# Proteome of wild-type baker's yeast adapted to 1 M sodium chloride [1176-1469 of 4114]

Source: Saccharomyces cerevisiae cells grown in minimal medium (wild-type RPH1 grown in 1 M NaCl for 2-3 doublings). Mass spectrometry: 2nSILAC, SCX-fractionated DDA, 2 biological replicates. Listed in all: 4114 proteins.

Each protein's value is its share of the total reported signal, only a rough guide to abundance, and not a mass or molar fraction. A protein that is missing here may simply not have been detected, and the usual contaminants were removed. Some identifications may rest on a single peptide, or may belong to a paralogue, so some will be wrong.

- GND2 – 6-phosphogluconate dehydrogenase, decarboxylating 2	56 ppm
- HSP150 – Cell wall mannoprotein HSP150	56 ppm
- CMK2 – Calcium/calmodulin-dependent protein kinase II	56 ppm
- ANP1 – Mannan polymerase II complex ANP1 subunit	56 ppm
- PUS4 – tRNA pseudouridine synthase 4	56 ppm
- SOL4 – 6-phosphogluconolactonase 4	56 ppm
- STE20 – Serine/threonine-protein kinase STE20	56 ppm
- DIP2 – U3 small nucleolar RNA-associated protein 12	55 ppm
- YKT6 – Synaptobrevin homolog YKT6	55 ppm
- YML131W – Uncharacterized membrane protein YML131W	55 ppm
- MHP1 – MAP-homologous protein 1	55 ppm
- PMR1 – Calcium-transporting ATPase 1	55 ppm
- HOS3 – Histone deacetylase HOS3	55 ppm
- MSB1 – Morphogenesis-related protein MSB1	55 ppm
- RFA2 – Replication factor A protein 2	55 ppm
- SKI2 – Antiviral helicase SKI2	55 ppm
- ARG8 – Acetylornithine aminotransferase, mitochondrial	55 ppm
- YSP2 – Membrane-anchored lipid-binding protein YSP2	55 ppm
- CDC55 – Protein phosphatase PP2A regulatory subunit B	55 ppm
- PMT3 – Dolichyl-phosphate-mannose--protein mannosyltransferase 3	54 ppm
- NAT5 – N-alpha-acetyltransferase NAT5	54 ppm
- MSS116 – ATP-dependent RNA helicase MSS116, mitochondrial	54 ppm
- RMT2 – Protein arginine N-methyltransferase 2	54 ppm
- YMR124W – Uncharacterized protein YMR124W	54 ppm
- TFG1 – Transcription initiation factor IIF subunit alpha	54 ppm
- ERG28 – Ergosterol biosynthetic protein 28	54 ppm, detected in 1 of 2
- MLP2 – Protein MLP2	54 ppm
- USA1 – U1 SNP1-associating protein 1	54 ppm
- FSH2 – Family of serine hydrolases 2	54 ppm
- SNX4 – Sorting nexin-4	54 ppm
- CET1 – mRNA-capping enzyme subunit beta	54 ppm
- FCY1 – Cytosine deaminase	53 ppm
- FET5 – Iron transport multicopper oxidase FET5	53 ppm
- PPN1 – Endopolyphosphatase	53 ppm
- YER156C – MYG1 protein YER156C	53 ppm
- SLT2 – Mitogen-activated protein kinase SLT2/MPK1	53 ppm
- FCP1 – RNA polymerase II subunit A C-terminal domain phosphatase	53 ppm
- RFC3 – Replication factor C subunit 3	53 ppm
- SRP14 – Signal recognition particle subunit SRP14	53 ppm
- SMT3 – Ubiquitin-like protein SMT3	53 ppm
- NOC2 – Nucleolar complex protein 2	52 ppm
- STE24 – CAAX prenyl protease 1	52 ppm
- MRP20 – Large ribosomal subunit protein uL23m	52 ppm
- CST6 – ATF/CREB activator 2	52 ppm
- NTF2 – Nuclear transport factor 2	52 ppm
- NUP133 – Nucleoporin NUP133	52 ppm
- TDA1 – Serine/threonine-protein kinase TDA1	52 ppm
- RPL33B – Large ribosomal subunit protein eL33B	52 ppm
- RBG1 – Ribosome-interacting GTPase 1	52 ppm
- YCR051W – Ankyrin repeat-containing protein YCR051W	52 ppm
- PTR2 – Peptide transporter PTR2	52 ppm
- TY2A-OR1 – Transposon Ty2-OR1 Gag polyprotein	52 ppm
- YPT31 – GTP-binding protein YPT31/YPT8	52 ppm
- CMP2 – Serine/threonine-protein phosphatase 2B catalytic subunit A2	52 ppm
- CIR2 – Probable electron transfer flavoprotein-ubiquinone oxidoreductase, mitochondrial	52 ppm
- CDC39 – General negative regulator of transcription subunit 1	52 ppm
- ENP1 – Essential nuclear protein 1	52 ppm
- RTK1 – Probable serine/threonine-protein kinase RTK1	52 ppm
- CDC14 – Tyrosine-protein phosphatase CDC14	52 ppm
- SCH9 – Serine/threonine-protein kinase SCH9	51 ppm
- RFC1 – Replication factor C subunit 1	51 ppm
- RPC17 – DNA-directed RNA polymerase III subunit RPC9	51 ppm
- RPN8 – 26S proteasome regulatory subunit RPN8	51 ppm
- GUT2 – Glycerol-3-phosphate dehydrogenase, mitochondrial	51 ppm
- NCR1 – NPC intracellular sterol transporter 1-related protein 1	51 ppm
- FAR8 – Factor arrest protein 8	51 ppm
- PAR32 – Protein PAR32	51 ppm
- HRR25 – Casein kinase I homolog HRR25	51 ppm
- GLE2 – mRNA export factor GLE2	51 ppm
- SHO1 – High osmolarity signaling protein SHO1	51 ppm
- LCL2 – Long chronological lifespan protein 2	51 ppm
- YIF1 – Protein transport protein YIF1	50 ppm
- HYR1 – Glutathione peroxidase-like peroxiredoxin HYR1	50 ppm
- YLH47 – LETM1 domain-containing protein YLH47, mitochondrial	50 ppm
- CYC7 – Cytochrome c isoform 2	50 ppm
- MRPL22 – Large ribosomal subunit protein uL22m	50 ppm
- PRE8 – Proteasome subunit alpha type-2	50 ppm
- YGL039W – Putative uncharacterized oxidoreductase YGL039W	50 ppm
- PRO1 – Glutamate 5-kinase	50 ppm
- LTV1 – Protein LTV1	50 ppm
- MRPL36 – Large ribosomal subunit protein bL31m	50 ppm
- TOM5 – Mitochondrial import receptor subunit TOM5	50 ppm
- YPR127W – Putative pyridoxal reductase	50 ppm
- RIX1 – Pre-rRNA-processing protein RIX1	50 ppm
- MCM3 – DNA replication licensing factor MCM3	50 ppm
- RPN9 – 26S proteasome regulatory subunit RPN9	50 ppm
- PEX14 – Peroxisomal membrane protein PEX14	50 ppm
- BNI1 – Protein BNI1	49 ppm
- PCS60 – Oxalate--CoA ligase	49 ppm
- RAD23 – UV excision repair protein RAD23	49 ppm
- VHS2 – Protein VHS2	49 ppm
- FCY2 – Purine-cytosine permease FCY2	49 ppm
- SPT8 – SAGA complex subunit SPT8	49 ppm
- GSF2 – Glucose-signaling factor 2	49 ppm
- CCA1 – CCA tRNA nucleotidyltransferase, mitochondrial	49 ppm
- RDI1 – Rho GDP-dissociation inhibitor	49 ppm
- STU2 – Protein STU2	49 ppm
- RPT6 – 26S proteasome regulatory subunit 8 homolog	49 ppm
- BNI5 – Bud neck protein 5	49 ppm
- MSW1 – Tryptophan--tRNA ligase, mitochondrial	49 ppm
- MCY1 – Putative mitochondrial cysteine synthase	49 ppm
- PSG1 – PMA1 stabilization in the Golgi protein 1	49 ppm
- HRB1 – Serine/arginine (SR)-type shuttling mRNA binding protein HRB1	49 ppm
- MSH6 – DNA mismatch repair protein MSH6	49 ppm
- SHE10 – Outer spore wall assembly protein SHE10	48 ppm
- CYM1 – Presequence protease, mitochondrial	48 ppm
- SRP68 – Signal recognition particle subunit SRP68	48 ppm
- KTR4 – Probable mannosyltransferase KTR4	48 ppm
- BDF1 – Bromodomain-containing factor 1	48 ppm
- MRPL6 – Large ribosomal subunit protein uL6m	48 ppm
- YJL068C – S-formylglutathione hydrolase	48 ppm
- PTH2 – Peptidyl-tRNA hydrolase 2	48 ppm
- GCD2 – Translation initiation factor eIF2B subunit delta	48 ppm
- GCD6 – Translation initiation factor eIF2B subunit epsilon	48 ppm
- MRS6 – Rab proteins geranylgeranyltransferase component A	48 ppm
- UBX7 – UBX domain-containing protein 7	47 ppm
- AIM29 – Altered inheritance rate of mitochondria protein 29	47 ppm
- ELP3 – Elongator complex protein 3	47 ppm
- PRE4 – Proteasome subunit beta type-7	47 ppm
- LNP1 – Endoplasmic reticulum junction formation protein lunapark	47 ppm
- MSH2 – DNA mismatch repair protein MSH2	47 ppm
- YMR31 – Alpha-ketoglutarate dehydrogenase subunit 4, mitochondrial	47 ppm
- MCM6 – DNA replication licensing factor MCM6	47 ppm
- NAN1 – NET1-associated nuclear protein 1	47 ppm
- IRC24 – Benzil reductase ((S)-benzoin forming) IRC24	47 ppm
- TMA64 – Translation machinery-associated protein 64	47 ppm
- YOL098C – Uncharacterized protein YOL098C	47 ppm
- MIR1 – Mitochondrial phosphate carrier protein	46 ppm
- GBP2 – Serine/arginine (SR)-type shuttling mRNA binding protein GBP2	46 ppm
- DUS3 – tRNA-dihydrouridine(47) synthase [NAD(P)(+)]	46 ppm
- RGI1 – Respiratory growth induced protein 1	46 ppm
- GTS1 – Protein GTS1	46 ppm
- GPA1 – Guanine nucleotide-binding protein alpha-1 subunit	46 ppm
- CDC42 – Cell division control protein 42	46 ppm
- SKI6 – Exosome complex component SKI6	46 ppm
- PRE7 – Proteasome subunit beta type-6	46 ppm
- NMT1 – Glycylpeptide N-tetradecanoyltransferase	46 ppm
- EHD3 – Small ribosomal subunit protein mS47	45 ppm
- SSO1 – Protein SSO1	45 ppm
- SAR1 – Small COPII coat GTPase SAR1	45 ppm
- PAM1 – Protein PAM1	45 ppm
- TIM54 – Mitochondrial import inner membrane translocase subunit TIM54	45 ppm
- TPD3 – Protein phosphatase PP2A regulatory subunit A	45 ppm
- NFU1 – NifU-like protein, mitochondrial	45 ppm
- SRP54 – Signal recognition particle subunit SRP54	45 ppm
- DOM34 – Protein DOM34	45 ppm
- TRP4 – Anthranilate phosphoribosyltransferase	45 ppm
- SAY1 – Steryl acetyl hydrolase 1	45 ppm
- UBC13 – Ubiquitin-conjugating enzyme E2 13	45 ppm
- PKC1 – Protein kinase C-like 1	45 ppm
- KRE2 – Glycolipid 2-alpha-mannosyltransferase	45 ppm
- TOM22 – Mitochondrial import receptor subunit TOM22	45 ppm
- IGD1 – Inhibitor of glycogen debranching 1	45 ppm
- SST2 – Protein SST2	45 ppm
- GNA1 – Glucosamine 6-phosphate N-acetyltransferase	45 ppm
- IES5 – Ino eighty subunit 5	44 ppm
- TRL1 – tRNA ligase	44 ppm
- AIM3 – Altered inheritance of mitochondria protein 3	44 ppm
- DOT5 – Peroxiredoxin DOT5	44 ppm
- POM33 – Pore membrane protein of 33 kDa	44 ppm
- CAP2 – F-actin-capping protein subunit beta	44 ppm
- MNN1 – Alpha-1,3-mannosyltransferase MNN1	44 ppm
- SER33 – D-3-phosphoglycerate dehydrogenase 2	44 ppm
- DBP9 – ATP-dependent RNA helicase DBP9	44 ppm
- CDC3 – Cell division control protein 3	44 ppm
- VPS74 – Vacuolar protein sorting-associated protein 74	44 ppm
- CDC1 – Cell division control protein 1	44 ppm
- NOP16 – Nucleolar protein 16	44 ppm
- HLJ1 – Protein HLJ1	44 ppm
- HBS1 – Elongation factor 1 alpha-like protein	44 ppm
- APT1 – Adenine phosphoribosyltransferase 1	44 ppm
- HAM1 – Inosine triphosphate pyrophosphatase	44 ppm
- HNT1 – Adenosine 5'-monophosphoramidase HNT1	44 ppm
- MEF1 – Elongation factor G, mitochondrial	44 ppm
- RBS1 – RNA-binding suppressor of PAS kinase protein 1	44 ppm
- YGR266W – Uncharacterized protein YGR266W	44 ppm
- HAL5 – Serine/threonine-protein kinase HAL5	44 ppm
- ZTA1 – Probable quinone oxidoreductase	44 ppm
- MNN9 – Mannan polymerase complexes subunit MNN9	44 ppm
- RQC1 – Ribosome quality control complex subunit 1	43 ppm
- UBP3 – Ubiquitin carboxyl-terminal hydrolase 3	43 ppm
- CIR1 – Probable electron transfer flavoprotein subunit beta	43 ppm
- RTG2 – Retrograde regulation protein 2	43 ppm
- PAM18 – Mitochondrial import inner membrane translocase subunit TIM14	43 ppm
- FMP41 – Oxaloacetate tautomerase FMP41, mitochondrial	43 ppm
- YMR310C – Putative methyltransferase YMR310C	43 ppm
- YKL100C – Probable intramembrane protease YKL100C	43 ppm
- PIB2 – Glutamine sensor PIB2	43 ppm
- ERG9 – Squalene synthase ERG9	43 ppm
- RPL36A – Large ribosomal subunit protein eL36A	43 ppm
- INA17 – Inner membrane assembly complex subunit 17	43 ppm
- SIS2 – Phosphopantothenoylcysteine decarboxylase subunit SIS2	43 ppm
- MPP10 – U3 small nucleolar RNA-associated protein MPP10	43 ppm
- THO2 – THO complex subunit 2	43 ppm
- SGV1 – Serine/threonine-protein kinase BUR1	43 ppm
- LEO1 – RNA polymerase-associated protein LEO1	43 ppm
- HXT3 – Low-affinity glucose transporter HXT3	42 ppm
- YNL011C – Uncharacterized protein YNL011C	42 ppm
- SLK19 – Kinetochore protein SLK19	42 ppm
- GLC3 – 1,4-alpha-glucan-branching enzyme	42 ppm
- RQC2 – Ribosome quality control complex subunit 2	42 ppm
- CAF16 – CCR4-associated factor 16	42 ppm
- ESS1 – Peptidyl-prolyl cis-trans isomerase ESS1	42 ppm
- CAF20 – Cap-associated protein CAF20	42 ppm
- RSM27 – Small ribosomal subunit protein mS33	42 ppm
- TFG2 – Transcription initiation factor IIF subunit beta	42 ppm
- TYR1 – Prephenate dehydrogenase [NADP(+)]	42 ppm
- SUM1 – Suppressor of mar1-1 protein	41 ppm
- RTT103 – Regulator of Ty1 transposition protein 103	41 ppm
- OSH3 – Oxysterol-binding protein homolog 3	41 ppm
- JIP5 – WD repeat-containing protein JIP5	41 ppm
- IMD2 – Inosine-5'-monophosphate dehydrogenase 2	41 ppm
- RRP15 – Ribosomal RNA-processing protein 15	41 ppm
- HSE1 – Class E vacuolar protein-sorting machinery protein HSE1	41 ppm
- YPK1 – Serine/threonine-protein kinase YPK1	41 ppm
- BOL2 – BolA-like protein 2	41 ppm
- RPC19 – DNA-directed RNA polymerases I and III subunit RPAC2	41 ppm
- UFD4 – Ubiquitin fusion degradation protein 4	41 ppm
- SIF2 – SIR4-interacting protein SIF2	41 ppm
- MNN11 – Probable alpha-1,6-mannosyltransferase MNN11	41 ppm
- NBP2 – NAP1-binding protein 2	41 ppm
- BIO2 – Biotin synthase, mitochondrial	41 ppm
- YLR352W – F-box protein YLR352W	41 ppm
- MMF1 – Protein MMF1, mitochondrial	41 ppm
- MUK1 – Protein MUK1	41 ppm
- CDC73 – Cell division control protein 73	41 ppm
- NPL6 – Chromatin structure-remodeling complex subunit RSC7	41 ppm
- RRT2 – Diphthine methyltransferase	41 ppm
- ARO10 – Transaminated amino acid decarboxylase	40 ppm
- LSM12 – Protein LSM12	40 ppm
- PAP1 – Poly(A) polymerase	40 ppm
- MET5 – Sulfite reductase [NADPH] subunit beta	40 ppm
- YAR1 – Ankyrin repeat-containing protein YAR1	40 ppm
- YPR172W – Pyridoxamine 5'-phosphate oxidase homolog	40 ppm
- SAM50 – Sorting assembly machinery 50 kDa subunit	40 ppm
- ADE2 – Phosphoribosylaminoimidazole carboxylase	40 ppm
- INO1 – Inositol-3-phosphate synthase	40 ppm
- APL5 – AP-3 complex subunit delta	40 ppm
- COY1 – Protein CASP	40 ppm
- REH1 – Cytoplasmic 60S subunit biogenesis factor REH1	40 ppm
- LSB5 – LAS seventeen-binding protein 5	40 ppm
- CLA4 – Serine/threonine-protein kinase CLA4	39 ppm
- SGF29 – SAGA complex subunit SGF29	39 ppm
- YBR126W-A – Uncharacterized protein YBR126W-A	39 ppm
- PHB2 – Prohibitin-2	39 ppm
- LRO1 – Phospholipid:diacylglycerol acyltransferase	39 ppm
- ADP1 – Probable ATP-dependent permease	39 ppm
- PEX11 – Peroxisomal membrane protein PMP27	39 ppm
- GIM5 – Prefoldin subunit 5	39 ppm
- MRPL8 – Large ribosomal subunit protein bL17m	39 ppm
- ISD11 – Protein ISD11	39 ppm
- PAN5 – 2-dehydropantoate 2-reductase	39 ppm
- SNF12 – Transcription regulatory protein SNF12	39 ppm
- PST1 – Cell wall mannoprotein PST1	39 ppm
- WTM2 – Transcriptional modulator WTM2	39 ppm
- PAL1 – Protein PAL1	39 ppm
- VID30 – GID complex subunit 1	39 ppm
- ERP1 – Protein ERP1	38 ppm
- ELP2 – Elongator complex protein 2	38 ppm
- SPN1 – Transcription factor SPN1	38 ppm
- DIG1 – Down-regulator of invasive growth 1	38 ppm
- SEC10 – Exocyst complex component SEC10	38 ppm
- RRP12 – Ribosomal RNA-processing protein 12	38 ppm
- VPS27 – Vacuolar protein sorting-associated protein 27	38 ppm
- SNX3 – Sorting nexin-3	38 ppm
- MDG1 – Signal transduction protein MDG1	38 ppm
- MOT1 – TATA-binding protein-associated factor MOT1	38 ppm
- ERG2 – C-8 sterol isomerase ERG2	38 ppm
- MSN2 – Zinc finger protein MSN2	38 ppm
- ERG4 – Delta(24(24(1)))-sterol reductase ERG4	38 ppm
- UGA2 – Succinate-semialdehyde dehydrogenase [NADP(+)]	38 ppm
- NMA1 – Nicotinamide/nicotinic acid mononucleotide adenylyltransferase 1	38 ppm
- RAI1 – Decapping nuclease RAI1	38 ppm
- BRO1 – Vacuolar-sorting protein BRO1	38 ppm
- ATG40 – Autophagy-related protein 40	38 ppm
- TDA3 – Putative oxidoreductase TDA3	38 ppm
- SAS10 – Something about silencing protein 10	38 ppm
- MIA40 – Mitochondrial intermembrane space import and assembly protein 40	37 ppm
- RET3 – Coatomer subunit zeta	37 ppm
- CNA1 – Serine/threonine-protein phosphatase 2B catalytic subunit A1	37 ppm
- STB3 – Protein STB3	37 ppm
- HDA3 – HDA1 complex subunit 3	37 ppm
- MSC3 – Meiotic sister-chromatid recombination protein 3	37 ppm
- RHO1 – GTP-binding protein RHO1	37 ppm
- GPI16 – GPI transamidase component GPI16	37 ppm
- YLR361C-A – Uncharacterized protein YLR361C-A	37 ppm
- SFH5 – Phosphatidylinositol transfer protein SFH5	37 ppm
- BZZ1 – Protein BZZ1	37 ppm
- SKG1 – Suppressor of lethality of KEX2 GAS1 double null mutant protein 1	37 ppm
- MAK11 – Protein MAK11	37 ppm
- YBR085C-A – Uncharacterized protein YBR085C-A	37 ppm
- RRP3 – ATP-dependent rRNA helicase RRP3	37 ppm
- YNL035C – Uncharacterized WD repeat-containing protein YNL035C	36 ppm
- UBX4 – UBX domain-containing protein 4	36 ppm